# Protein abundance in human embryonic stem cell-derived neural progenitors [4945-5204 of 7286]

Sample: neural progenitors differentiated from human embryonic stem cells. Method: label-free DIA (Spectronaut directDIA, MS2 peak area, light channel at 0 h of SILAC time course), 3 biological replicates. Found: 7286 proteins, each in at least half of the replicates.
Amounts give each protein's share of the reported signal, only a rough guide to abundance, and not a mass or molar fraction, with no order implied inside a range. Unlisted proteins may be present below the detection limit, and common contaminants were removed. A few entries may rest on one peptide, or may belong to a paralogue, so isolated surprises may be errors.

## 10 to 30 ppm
gene	accession
AAK1	Q2M2I8
ADNP2	Q6IQ32
AKR1C2	P52895
ALG11	Q2TAA5
ALG13	Q9NP73
ALG9	Q9H6U8
ALKBH7	Q9BT30
AMMECR1L	Q6DCA0
ANAPC13	Q9BS18
ANKRD40	Q6AI12
ANKS1A	Q92625
ANTXR1	Q9H6X2
APBB1	O00213
ARAF	P10398
ARB2A	Q8WUF8
ASAP1	Q9ULH1
ATF2	P15336
ATG9A	Q7Z3C6
ATP2B4	P23634
ATP6V0A2	Q9Y487
AVEN	Q9NQS1
AVL9	Q8NBF6
BAG1	Q99933
BAK1	Q16611
BICD1	Q96G01
BRAF	P15056
BRD9	Q9H8M2
BRMS1L	Q5PSV4
BSCL2	Q96G97
C17orf75	Q9HAS0
C19orf12	Q9NSK7
CA8	P35219
CAAP1	Q9H8G2
CACHD1	Q5VU97
CADPS	Q9ULU8
CAMKK2	Q96RR4
CAMSAP3	Q9P1Y5
CAPN7	Q9Y6W3
CCNY	Q8ND76
CCNYL1	Q8N7R7
CD99L2	Q8TCZ2
CDH6	P55285
CDK13	Q14004
CENPM	Q9NSP4
CERK	Q8TCT0
CFAP298	P57076
CFAP36	Q96G28
CLDN6	P56747
CLK2	P49760
CMC2	Q9NRP2
CNOT8	Q9UFF9
COIL	P38432
COMMD3	Q9UBI1
COPS7A	Q9UBW8
COX11	Q9Y6N1
CPLX1	O14810
CYHR1	Q6ZMK1
DAB2IP	Q5VWQ8
DAPK1	P53355
DCAF15	Q66K64
DDX19B	Q9UMR2
DDX31	Q9H8H2
DDX55	Q8NHQ9
DERPC	P0CG12
DGCR8	Q8WYQ5
DHRS1	Q96LJ7
DHX33	Q9H6R0
DLL3	Q9NYJ7
DMAC2L	Q99766
DNAJB4	Q9UDY4
DNAJC16	Q9Y2G8
DNTTIP1	Q9H147
DPH2	Q9BQC3
DPPA4	Q7L190
DPY19L3	Q6ZPD9
DST	Q03001
DTX4	Q9Y2E6
DYNC2I2	Q96EX3
ELP5	Q8TE02
EMC10	Q5UCC4
ENDOG	Q14249
EPB41L3	Q9Y2J2
EPN3	Q9H201
EPPK1	P58107
ERCC1	P07992
EXOG	Q9Y2C4
FAM120B	Q96EK7
FCHSD2	O94868
FKBP15	Q5T1M5
FLVCR1	Q9Y5Y0
FOXP1	Q9H334
FTSJ1	Q9UET6
FUCA1	P04066
FUT11	Q495W5
FZD3	Q9NPG1
GATC	O43716
GATD1	Q8NB37
GCAT	O75600
GCC2	Q8IWJ2
GCLM	P48507
GEMIN6	Q8WXD5
GFER	P55789
GJA1	P17302
GNAZ	P19086
GNG4	P50150
GOLGA7	Q7Z5G4
GPATCH4	Q5T3I0
GPR107	Q5VW38
GSE1	Q14687
HAUS2	Q9NVX0
HAUS8	Q9BT25
HECTD4	Q9Y4D8
HELZ	P42694
HMCES	Q96FZ2
IBA57	Q5T440
ING3	Q9NXR8
INPP5A	Q14642
ITCH	Q96J02
KGD4	P82909
KHDC4	Q7Z7F0
KIF14	Q15058
KIF18B	Q86Y91
LIMD1	Q9UGP4
LMO1/LMO3	P25800
LPCAT3	Q6P1A2
LRCH2	Q5VUJ6
LRSAM1	Q6UWE0
MANBAL	Q9NQG1
MAPK7	Q13164
MED12	Q93074
MED31	Q9Y3C7
METTL5	Q9NRN9
METTL9	Q9H1A3
MICAL3	Q7RTP6
MITD1	Q8WV92
MLST8	Q9BVC4
MMGT1	Q8N4V1
MNAT1	P51948
MPI	P34949
MRC2	Q9UBG0
MRPS18C	Q9Y3D5
MSRA	Q9UJ68
MTF2	Q9Y483
NCOR1	O75376
NCOR2	Q9Y618
NDN	Q99608
NEBL	O76041
NEK7	Q8TDX7
NFKB1	P19838
NFXL1	Q6ZNB6
NLGN2	Q8NFZ4
NOA1	Q8NC60
NOL12	Q9UGY1
NOM1	Q5C9Z4
NUMB	P49757
OVCA2	Q8WZ82
P3H4	Q92791
PALD1	Q9ULE6
PCDH8	O95206
PCGF2	P35227
PDLIM4	P50479
PGGT1B	P53609
PI4K2A	Q9BTU6
PJA2	O43164
PPP1R9B	Q96SB3
PPP3CB	P16298
PRPF18	Q99633
Q6ZSR9	Q6ZSR9
RAB33B	Q9H082
RAB43	Q86YS6
RANBP10	Q6VN20
RBL1	P28749
RBM19	Q9Y4C8
RCE1	Q9Y256
RCOR1	Q9UKL0
REEP3	Q6NUK4
REEP6	Q96HR9
RFLNB	Q8N5W9
RFX4	Q33E94
RLF	Q13129
RMC1	Q96DM3
RPP40	O75818
RUSF1	Q96GQ5
SCAP	Q12770
SCPEP1	Q9HB40
SDK2	Q58EX2
SEC22A	Q96IW7
SEC24D	O94855
SHC1	P29353
SIN3B	O75182
SLAIN2	Q9P270
SLC25A29	Q8N8R3
SLC30A9	Q6PML9
SLC39A11	Q8N1S5
SLC39A14	Q15043
SLC7A6OS	Q96CW6
SLIT1	O75093
SMG5	Q9UPR3
SMG9	Q9H0W8
SPATA33	Q96N06
SPPL2B	Q8TCT7
SRR	Q9GZT4
STK38	Q15208
STK38L	Q9Y2H1
STON1	Q9Y6Q2
STXBP3	O00186
SUMO3	P55854
SUOX	P51687
SYNGR1	O43759
TADA1	Q96BN2
TAF10	Q12962
TAF6	P49848
TBK1	Q9UHD2
TCP11L1	Q9NUJ3
TECPR2	O15040
TGIF1	Q15583
TGS1	Q96RS0
THG1L	Q9NWX6
TMEM131	Q92545
TMEM179B	Q7Z7N9
TMEM88	Q6PEY1
TMTC3	Q6ZXV5
TOR2A	Q5JU69
TP53I11	O14683
TRAPPC11	Q7Z392
TRAPPC12	Q8WVT3
TRAPPC6B	Q86SZ2
TRAPPC8	Q9Y2L5
TRIM3	O75382
TRIM59	Q8IWR1
TSR3	Q9UJK0
TTC27	Q6P3X3
UBE2B	P63146
UBTD2	Q8WUN7
ULK3	Q6PHR2
USF1	P22415
USP25	Q9UHP3
USP42	Q9H9J4
UXS1	Q8NBZ7
VKORC1	Q9BQB6
VMA12	Q8N511
VPS50	Q96JG6
WBP4	O75554
WDR54	Q9H977
WDR83	Q9BRX9
WNT5A	P41221
YIF1A	O95070
YIPF1	Q9Y548
ZCCHC10	Q8TBK6
ZCCHC17	Q9NP64
ZDHHC17	Q8IUH5
ZKSCAN1	P17029
ZNF318	Q5VUA4
ZNF384	Q8TF68
ZNF423	Q2M1K9
ZNF433	Q8N7K0
ZNF625	Q96I27
ZNF830	Q96NB3
ZNHIT3	Q15649
ZYG11B	Q9C0D3